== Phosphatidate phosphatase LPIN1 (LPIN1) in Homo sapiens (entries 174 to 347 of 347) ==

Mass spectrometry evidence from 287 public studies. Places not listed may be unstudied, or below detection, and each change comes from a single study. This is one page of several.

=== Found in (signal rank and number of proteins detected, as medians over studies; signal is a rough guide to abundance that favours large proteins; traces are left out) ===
  HUVEC — no. 5500 of 8500 (3 studies, 3600 to 5700)
  lymphoma cell lines — no. 5800 of 9100 (1 study)
  SK-MEL-2 cells — no. 5400 of 8000 (1 study)
  MCF7 cells — no. 5500 of 8300 (4 studies, 4300 to 6100)
  ovarian tumor — no. 5800 of 8900 (1 study)
  liver endothelial cells — no. 5600 of 8400 (1 study)
  HAP1 cells — no. 5500 of 8100 (2 studies, 5300 to 5700)
  HT-29 cells — no. 6000 of 9400 (2 studies)
  LS1034 cells — no. 5500 of 7900 (1 study)
  BT-20 cells — no. 5600 of 8100 (1 study)
  endothelial colony forming cells — no. 5700 of 8300 (1 study)
  KYSE-270 cells — no. 5700 of 8300 (1 study)
  NCI-H660 cells — no. 6200 of 9500 (1 study)
  Huh7 cells — no. 6700 of 11000 (1 study)
  lentoid bodies — no. 6100 of 8700 (1 study)
  iPSC-derived macrophages — no. 6400 of 9100 (1 study)

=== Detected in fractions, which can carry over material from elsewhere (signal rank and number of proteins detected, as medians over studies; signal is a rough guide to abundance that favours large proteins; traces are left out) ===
  T47D cells, mitochondria — no. 610 of 2100 (1 study)
  neuroblastoma xenograft, plasma membrane — no. 1100 of 4300 (1 study)

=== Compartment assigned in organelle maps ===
  cytosol — NCI-H2009 cells, HEK293 cells, SGBS adipocytes, iNeurons
  cytosol, including cytoskeleton — MCF7 cells, U251 cells

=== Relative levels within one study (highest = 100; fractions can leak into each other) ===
  pleura cancer cell lines 100, skin cancer cell lines 46, kidney cancer cell lines 39, autonomic ganglia cancer cell lines 39, down to upper aerodigestive tract cancer cell lines 20
  HCC1569 cells 100, BT-549 cells 89, HCC70 cells 83, LCC2 cells 81, down to MCF7 cells 51
  HCC1143 cells 100, MDA-MB-157 cells 87, BT-20 cells 78, HCC38 cells 77, down to CAL-51 cells 39
  HCC2157 cells 100, HCC1599 cells 76, SUM185PE cells 64, BT-549 cells 58, down to MDA-MB-231 cells 42
  RKO cells 100, induced pluripotent stem cells 13, HT-29 cells 9
  MN-60 cells 100, COG-LL-394h cells 98, SEM cells 90, ALL-PO cells 83, down to MOLT-14 cells 33
  TT cells 100, COR-L24 cells 80, KYSE-270 cells 36, SU.86.86 cells 29
  HUVEC 100, iPSC-derived endothelial cells 22, induced pluripotent stem cells 8
  U2OS cells 100, RPE1 cells 83, HEK293T cells 17, HCT116 cells 17
  SK-MEL-147 cells 100, BLM cells 61, NCI-H2030 cells 43, NCI-H1975 cells 39, down to K562 cells 11
  MIA PaCa-2 cells 100, PANC-1 cells 47, SW1990 cells 22, AsPC-1 cells 20, down to HPAC cells 8

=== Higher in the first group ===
  6 Gy irradiation (48 h) vs untreated, in PBRM1 knockout cells [human 1BR3-hTERT immortalized fibroblasts]: 1.4× (n=2)
  adrenocortical tumour vs normal adrenal tissue [adrenal gland tissue from children]: 1.7× (n=32)
  SARS-CoV infection vs mock, both vehicle-treated [primary normal human bronchial epithelial cells (NHBE) grown in culture]: 1.6× (n=6)
  SARS-CoV-2 infection vs mock, both vehicle-treated [primary normal human bronchial epithelial cells (NHBE) grown in culture]: 1.7× (n=6)
  20 µM E2 vs untreated [human BT474 breast cancer cells]: 3.1× (n=4)
  1 µM Compound X (18 h) vs DMSO vehicle [primary human intrahepatic cholangiocytes grown in culture]: 1.8× (n=3)
  3 µM Compound X (18 h) vs DMSO vehicle [primary human intrahepatic cholangiocytes grown in culture]: 2× (n=3)
  cortical organoids (IDMA medium) vs undifferentiated iPSCs [10-week cortical organoids differentiated from human induced pluripotent stem cells vs human induced pluripotent stem cells (UCLiOO017-A-1 line)]: quantified only in IDMA organoid (n=3)
  covalent PIN1 inhibitor CL41 vs DMSO [cultured human cells]: 1.5× (n=2)
  Torin plus CK2 inhibitor vs Torin alone [cultured human cells (FamC set)]: 2.1× (n=4)
  Torin plus CK2 inhibitor vs Torin alone [cultured human cells (FamB set)]: 2× (n=4)
  rosiglitazone vs solvent control [adipocytes differentiated in culture from stromal vascular fraction cells of human subcutaneous adipose tissue]: 4× (n=7)
  CB039 (24 h) vs DMSO [human HCT-116 colon cancer cells]: 2.7× (n=4)
  auxin-induced UPF1 depletion (12 h) vs DMSO [human HCT116 cells with auxin-inducible degron-tagged UPF1]: 2.1× (n=3)
  auxin-induced UPF1 depletion (15 h) vs DMSO [human HCT116 cells with auxin-inducible degron-tagged UPF1]: 1.9× (n=5)
  auxin-induced UPF1 depletion (18 h) vs DMSO [human HCT116 cells with auxin-inducible degron-tagged UPF1]: 2.7× (n=5)
  auxin-induced UPF1 depletion (24 h) vs DMSO [human HCT116 cells with auxin-inducible degron-tagged UPF1]: 2.3× (n=4)
  MLN4924 (2 µM, 24 h) vs DMSO [human HEK293T cells]: 2.7× (n=3)
  chronic heat stress 39 °C for 1 day vs 37 °C, wild type [human HEK293T cells]: 1.6× (n=3)
  chronic heat stress 39 °C for 4 days vs 37 °C, wild type [human HEK293T cells]: 1.8× (n=3)
  chronic heat stress 39 °C for 4 days vs 37 °C, Hsp90β knockout [human HEK293T cells]: 1.5× (n=3)
  ionizing radiation-induced senescence vs proliferating cells [human hTERT RPE-1 retinal pigment epithelial cells]: 2× (n=4)
  10 mM FAC vs untreated [human Huh7 hepatoma cells]: 1.7× (n=4)
  10 mM FAC with copper vs untreated [human Huh7 hepatoma cells]: 1.7× (n=4)
  Inflachromene (5 days) vs untreated [proliferative early-passage human IMR90 lung fibroblasts]: 2.4× (n=3)
  DMAG-17 (3 days) vs untreated [proliferative early-passage human IMR90 lung fibroblasts]: 1.6× (n=3)
  serum starvation (0.01% FBS, 1 day) vs complete medium [proliferative early-passage human IMR90 lung fibroblasts]: 3.2× (n=3)
  Ngn2-induced neurons (18 days) vs hiPSCs [human hiPSC-derived Ngn2-induced neurons vs human hiPSCs]: 2.3× (n=2)
  day 1 vs day 0 of neuronal differentiation [H9 human embryonic stem cells differentiating into induced neurons by NGN2 induction]: 1.6× (n=2)
  day 2 vs day 0 of neuronal differentiation [H9 human embryonic stem cells differentiating into induced neurons by NGN2 induction]: 1.9× (n=2)
  day 4 vs day 0 of neuronal differentiation [H9 human embryonic stem cells differentiating into induced neurons by NGN2 induction]: 1.8× (n=2)
  day 6 vs day 0 of neuronal differentiation [H9 human embryonic stem cells differentiating into induced neurons by NGN2 induction]: 1.7× (n=2); this study has 3 more such comparisons
  day 7 of neuronal induction vs undifferentiated iPSCs [human iPSC-derived cells carrying doxycycline-inducible NGN2, cultured feeder-free]: 2.6× (n=3)
  day 14 of neuronal induction vs undifferentiated iPSCs [human iPSC-derived cells carrying doxycycline-inducible NGN2, cultured feeder-free]: 3.1× (n=3)
  day 17 of differentiation vs day 0 [human induced pluripotent stem cells differentiated into keratinocytes in culture]: 2.5× (n=5)
  day 5 vs day 3 of doxycycline-induced NGN3 differentiation [human NGN3-inducible iPSC-derived neurons (NGN3m line) differentiated in culture]: 1.9× (n=3)
  day 4 of differentiation vs day 0 iPSCs [human Ff-I01 iPSCs differentiated into hepatocyte-like cells in 2D culture]: 4.6× (n=2)
  day 7 of differentiation vs day 0 iPSCs [human Ff-I01 iPSCs differentiated into hepatocyte-like cells in 2D culture]: 4.1× (n=3)
  day 9 of differentiation vs day 0 iPSCs [human Ff-I01 iPSCs differentiated into hepatocyte-like cells in 2D culture]: 4.8× (n=3)
  day 11 of differentiation vs day 0 iPSCs [human Ff-I01 iPSCs differentiated into hepatocyte-like cells in 2D culture]: 3.4× (n=3); this study has 3 more such comparisons
  pitavastatin (24 h) vs DMSO, in BRAF-inhibitor resistant cells [human K029A melanoma cells]: 1.4× (n=3)
  10 nM R1881 vs ethanol vehicle [human LNCaP cells grown in charcoal-stripped serum medium]: 2× (n=3)
  palbociclib (7 days) vs DMSO, in serum-containing medium [human MDA-MB-231 breast cancer cells]: 3.6× (n=2)
  palbociclib (7 days) vs DMSO, serum-free medium for the last 24 h [human MDA-MB-231 breast cancer cells]: 2.6× (n=3)
  radioresistant vs parental (radiosensitive) [human MDA-MB-231 triple-negative breast cancer cells]: 3× (n=3)
  ONECUT2 induction with doxycycline vs uninduced [human NCI-H510 small cell lung cancer cells with doxycycline-inducible ONECUT2]: 1.5× (n=4)
  sotorasib plus JWJ-01-306 vs sotorasib alone (3 days) [human pancreatic ductal adenocarcinoma cells]: 1.7× (n=3)
  JWJ-01-306 (5 days) vs DMSO [human pancreatic ductal adenocarcinoma cells]: 2× (n=3)
  sotorasib plus JWJ-01-306 vs sotorasib alone (5 days) [human pancreatic ductal adenocarcinoma cells]: 2.1× (n=3)
  day 59 duct-like organoids vs day 13 pancreatic progenitors [pancreatic cells differentiated in vitro from human embryonic stem cell line HUES8]: 1.5× (n=3)
  doxycycline-induced EWSR1-FLI1 knockdown vs untreated [human RD-ES Ewing sarcoma cells with doxycycline-inducible EWSR1-FLI1 shRNA]: 1.7× (n=3)
  day 18 vs day 0 of neuronal induction, 3D culture [human ReNcell neural stem cells differentiated into neurons]: 1.6× (n=2)
  palbociclib alone (enlarged) vs palbociclib plus Torin1 for 6 days [human RPE1 cells arrested in G1 with palbociclib]: 1.5× (n=3)
  KSFM vs MEM culture medium in RWPE-1 cells [human RWPE-1 benign prostate epithelial cells]: 1.6× (n=3)
  CTCF degradation by IAA (24 h) vs untreated [human SEM B-cell acute lymphoblastic leukemia cells carrying an auxin-inducible degron on CTCF]: 1.5× (n=3)
  CTCF degradation by IAA (48 h) vs untreated [human SEM B-cell acute lymphoblastic leukemia cells carrying an auxin-inducible degron on CTCF]: 2× (n=3)
  3D culture vs 2D culture [human SK-HEP-1 hepatocellular carcinoma cells]: 1.7× (n=4)
  DOT1L inhibitor plus EZH2 inhibitor vs DMSO [human SU-DHL-6 diffuse large B cell lymphoma cells]: 1.8× (n=4)
  MZ1-resistant vs parental [human SUM159 breast cancer cells]: 1.7× (n=4)
  prostratin vs untreated [human U1 promonocytic cells latently infected with HIV-1]: 1.4× (n=3)
  1 µM L41 (72 h) vs untreated [human U251 glioblastoma cells]: 1.7× (n=3)
  10 µM L41 (72 h) vs untreated [human U251 glioblastoma cells]: 1.9× (n=3)
  1 µM ALGERNON (72 h) vs untreated [human U251 glioblastoma cells]: 2.3× (n=3)
  CPSF6 knockdown vs non-silencing control, both at 37 °C [human U-2 OS osteosarcoma cells]: 2.1× (n=4)
  CPSF6 knockdown vs non-silencing control, both at 32 °C [human U-2 OS osteosarcoma cells]: 2× (n=4)
  CPSF6 knockdown vs non-silencing control, both at 39 °C [human U-2 OS osteosarcoma cells]: 2.3× (n=4)
  prostratin vs untreated [human U937 promonocytic cells]: 1.8× (n=3)
  DON plus prostratin vs untreated [human U937 promonocytic cells]: 1.4× (n=3)

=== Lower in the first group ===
  22Rv1 prostate cancer cells vs benign RWPE-1 cells, both in MEM [human 22Rv1 prostate cancer cells vs human RWPE-1 benign prostate epithelial cells]: 2.1× (n=3)
  PRDX6 knockdown vs control siRNA [human A549 lung carcinoma cells]: quantified only in Control (n=3)
  doxycycline-induced EWSR1-FLI1 knockdown vs untreated [human A673 Ewing sarcoma cells with doxycycline-inducible EWSR1-FLI1 shRNA]: 1.9× (n=3)
  EBV infection (4 days) vs uninfected [primary B cells isolated from human peripheral blood and cultured]: 1.6× (n=3)
  Torin vs DMSO [cultured human cells (FamC set)]: 1.6× (n=4)
  Torin vs DMSO [cultured human cells (FamB set)]: 1.5× (n=4)
  14 days of differentiation (PBS) vs undifferentiated [human neural stem cells differentiated in culture for 14 days vs human neural stem cells in culture]: 1.5× (n=3)
  gefitinib-resistant HCC827/GR vs parental HCC827 [human HCC827 lung adenocarcinoma cells]: 2.3× (n=3)
  HCMV infection (72 h) vs mock, in wild-type cells [human HFF-1 foreskin fibroblasts]: 1.7× (n=4)
  iPSC 201B7 vs parental dermal fibroblasts [human induced pluripotent stem cells 201B7 vs human dermal fibroblasts HDF1388 in culture]: 14× (n=3)
  erdafitinib-resistant vs parental [human JMSU1 bladder cancer cells]: 1.9× (n=3)
  chronic BRAF-inhibitor resistant vs parental, both DMSO-treated [human K029A melanoma cells]: 4× (n=3)
  LNCaP prostate cancer cells vs benign RWPE-1 cells, both in MEM [human LNCaP prostate cancer cells vs human RWPE-1 benign prostate epithelial cells]: 2.4× (n=3)
  TGF-β1 vs untreated [human LX-2 hepatic stellate cell line lysates]: 1.5× (n=6)
  tamoxifen-resistant (TAMR) vs parental, both serum-starved and unstimulated [human MCF7 breast cancer cells]: 1.6× (n=3)
  doxycycline-induced CDS2 knockout vs DMSO vehicle [human MP41 uveal melanoma cells expressing Cas9 with a doxycycline-inducible CDS2 sgRNA]: 1.4× (n=3)
  EZH2 inhibitor vs DMSO [human OCI-Ly18 diffuse large B cell lymphoma cells]: 1.5× (n=4)
  day 3 vs day 0 of neuronal induction, 2D culture [human ReNcell neural stem cells differentiated into neurons]: 1.7× (n=2)
  day 8 vs day 0 of neuronal induction, 2D culture [human ReNcell neural stem cells differentiated into neurons]: 1.8× (n=2)
  day 18 vs day 0 of neuronal induction, 2D culture [human ReNcell neural stem cells differentiated into neurons]: 1.8× (n=2)
  rosiglitazone vs DMSO (4 days) [in vitro differentiated human SGBS adipocytes]: 1.8× (n=4)
  10 µM TBBPA vs DMSO (4 days) [in vitro differentiated human SGBS adipocytes]: 3.4× (n=4)
  10 µM TBBPS vs DMSO (4 days) [in vitro differentiated human SGBS adipocytes]: 1.6× (n=4)
  10 µM TCBPA vs DMSO (4 days) [in vitro differentiated human SGBS adipocytes]: 3.1× (n=4); this study has 5 more such comparisons
  differentiated vs undifferentiated, wild type [human SH-SY5Y neuroblastoma cells]: 2× (n=3)
  TBXT-inhibiting DARPin D4 vs control DARPin E3_5, both with non-targeting sgRNA [human UM-Chor1 chordoma cells expressing Cas9]: 1.5× (n=3)

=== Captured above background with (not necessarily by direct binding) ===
  APEX2-ULK1 vs APEX2 alone, both with non-targeting siRNA [APEX2 proximity-labelling streptavidin pull-downs from human HEK293 Flp-In T-REx cells]: 3.3× (n=3)
  IFNAR2-TurboID vs Lyn11-GFP-TurboID, no IFN-α2 [streptavidin pull-downs of biotinylated proteins from human MRC-5/hTERT lung fibroblasts expressing TurboID fusions]: 2.3× (n=3)

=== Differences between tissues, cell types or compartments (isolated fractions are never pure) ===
  nucleus vs cytosol, resting cells [Homo sapiens CD4+ T cells]: 2.8× lower (n=3)
  membrane/organelle fraction vs cytosol, resting cells [Homo sapiens CD4+ T cells]: 1.5× lower (n=3)
  embryonic stem cells vs foreskin fibroblasts [Homo sapiens]: quantified only in Fibroblasts (n=3)
  fibroblasts vs iPSCs [Homo sapiens]: 3.2× higher (n=3)
  HUVECs vs iPSCs [Homo sapiens]: 12× higher (n=3)
  RKO cells vs iPSCs [Homo sapiens]: 7.9× higher (n=3)

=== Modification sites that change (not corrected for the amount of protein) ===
  S106 phosphorylation (Q14693): 2 µM rosiglitazone vs solvent control [differentiated human SGBS adipocytes at day 12]: 14× higher (n=4)
  S110 phosphorylation (Q14693): 2 µM rosiglitazone vs solvent control [differentiated human SGBS adipocytes at day 12]: 17× higher (n=4)
  S162 phosphorylation (Q14693): 30 min anti-IgM stimulation vs unstimulated, both with DMSO solvent [human BL-2 Burkitt lymphoma cells]: 1.3× higher (n=2)
  S162 phosphorylation (Q14693): 10% serum (10 min) vs untreated [human cardiac myocytes (HCM) in culture]: 1.7× higher (n=4)
  S162 phosphorylation (Q14693): MRTX1257 (24 h) vs DMSO [human NCI-H358 lung cancer cells]: 1.6× lower (n=4)
  S162 phosphorylation (Q14693): 10% serum (10 min) vs untreated [human HaCaT cells]: 4.7× higher (n=4)
  S162 phosphorylation (Q14693): 10% serum (10 min) vs untreated [human ML-1 cells]: 2.2× higher (n=4)
  S162 phosphorylation (Q14693): cisplatin for 24 h vs untreated, V5 control cells [human OVCAR5 ovarian cancer cells]: 2× higher (n=4)
  S162 phosphorylation (Q14693): 2 µM rosiglitazone vs solvent control [differentiated human SGBS adipocytes at day 12]: 4.2× higher (n=4)
  S162 phosphorylation (Q14693): differentiated adipocytes (solvent) vs preadipocytes [differentiated human SGBS adipocytes at day 12 vs human SGBS preadipocytes]: 39× higher (n=4)
  S176 phosphorylation (Q14693): 2 µM rosiglitazone vs solvent control [differentiated human SGBS adipocytes at day 12]: 6.7× higher (n=4)
  S187 phosphorylation (Q14693): 2 µM rosiglitazone vs solvent control [differentiated human SGBS adipocytes at day 12]: 3.4× higher (n=4)
  S252 phosphorylation (Q14693): vvDD-IL2 vaccinia virus infection vs mock [human PANC-1 pancreatic carcinoma cells]: 1.5× lower (n=4)
  S252 phosphorylation (Q14693): 2 µM rosiglitazone vs solvent control [differentiated human SGBS adipocytes at day 12]: quantified only in rosiglitazone (n=4)
  S252 phosphorylation (Q14693): 10 µM L41 (72 h) vs untreated [human U251 glioblastoma cells]: 2.1× higher (n=4)
  S293 phosphorylation (Q14693): okadaic acid vs untreated [human retinal pigment epithelial cells]: 1.4× lower (n=3)
  S294 phosphorylation (Q14693): vvDD-IL2 vaccinia virus infection vs mock [human PANC-1 pancreatic carcinoma cells]: 1.5× lower (n=4)
  S294 phosphorylation (Q14693): DYRK1B-SFB overexpression (doxycycline, 36 h) vs DYRK1B control line [human RPE1 epithelial cells]: 2.2× lower (n=2)
  S294 phosphorylation (Q14693): DYRK1A(WT)-SFB overexpression vs parental [human RPE-1 retinal pigment epithelial cells]: 1.7× lower (n=4)
  S294 phosphorylation (Q14693): kinase-dead DYRK1A(K188R)-SFB vs wild-type DYRK1A-SFB overexpression [human RPE-1 retinal pigment epithelial cells]: 2.4× higher (n=4)
  S294 phosphorylation (Q14693): 8 days vs 0 min of differentiation [human pluripotent stem cells differentiating into cerebral organoids]: 2.2× higher (n=4)
  S298 phosphorylation (Q14693): brigatinib (2.5 µM, 24 h) vs untreated [human OVCAR-8 ovarian cancer cells]: 2.2× lower (n=3)
  S434 phosphorylation (Q14693): cisplatin for 24 h vs untreated, V5-CT45 cells [human OVCAR5 ovarian cancer cells]: quantified only in CT45 cisplatin 24h (n=4)
  S438 phosphorylation (Q14693): 10% serum (10 min) vs untreated [human cardiac myocytes (HCM) in culture]: 1.8× higher (n=4)
  S449 phosphorylation (Q14693): 2 µM rosiglitazone vs solvent control [differentiated human SGBS adipocytes at day 12]: 8× higher (n=4)
  S449 phosphorylation (Q14693): differentiated adipocytes (solvent) vs preadipocytes [differentiated human SGBS adipocytes at day 12 vs human SGBS preadipocytes]: 6.6× higher (n=4)
  S449 phosphorylation (Q14693): 10 µM L41 (72 h) vs untreated [human U251 glioblastoma cells]: 3.3× higher (n=4)
  S453 phosphorylation (Q14693): 2 µM rosiglitazone vs solvent control [differentiated human SGBS adipocytes at day 12]: 9.6× higher (n=4)
  S453 phosphorylation (Q14693): differentiated adipocytes (solvent) vs preadipocytes [differentiated human SGBS adipocytes at day 12 vs human SGBS preadipocytes]: quantified only in solvent (n=4)
  S887 phosphorylation (Q14693): RICTOR shRNA vs scrambled shRNA, both not irradiated [human ACHN kidney cancer cells with RICTOR shRNA vs human ACHN kidney cancer cells with scrambled shRNA]: 3.5× higher (n=4)
  S887 phosphorylation (Q14693): kinase-dead DYRK1A(K188R)-SFB vs wild-type DYRK1A-SFB overexpression [human RPE-1 retinal pigment epithelial cells]: 1.4× higher (n=4)
  S889 phosphorylation (Q14693): RICTOR shRNA vs scrambled shRNA, both after ionizing irradiation [human ACHN kidney cancer cells with RICTOR shRNA vs human ACHN kidney cancer cells with scrambled shRNA]: 3.3× higher (n=4)
  S889 phosphorylation (Q14693): 2 µM rosiglitazone vs solvent control [differentiated human SGBS adipocytes at day 12]: 3.3× higher (n=4)
  S889 phosphorylation (Q14693): differentiated adipocytes (solvent) vs preadipocytes [differentiated human SGBS adipocytes at day 12 vs human SGBS preadipocytes]: 2.5× higher (n=4)
  S889 phosphorylation (Q14693): SCF (30 min) vs untreated [human skin-derived mast cells cultured from skin]: quantified only in SCF 30 min (n=3)
  S889 phosphorylation (Q14693): SCF (30 min) vs untreated [human skin-derived mast cells cultured from foreskin tissue]: quantified only in SCF 30 min (n=3)
  T135 phosphorylation (Q14693): 10% serum (10 min) vs untreated [human cardiac myocytes (HCM) in culture]: 5.4× higher (n=4)
  T135 phosphorylation (Q14693): 10% serum (10 min) vs untreated [human ML-1 cells]: 16× higher (n=4)
  T175 phosphorylation (Q14693): 2 µM rosiglitazone vs solvent control [differentiated human SGBS adipocytes at day 12]: 5.8× higher (n=4)
  T175 phosphorylation (Q14693): differentiated adipocytes (solvent) vs preadipocytes [differentiated human SGBS adipocytes at day 12 vs human SGBS preadipocytes]: quantified only in solvent (n=4)
  T563 phosphorylation (Q14693): 10% serum (10 min) vs untreated [human cardiac myocytes (HCM) in culture]: 1.6× lower (n=4)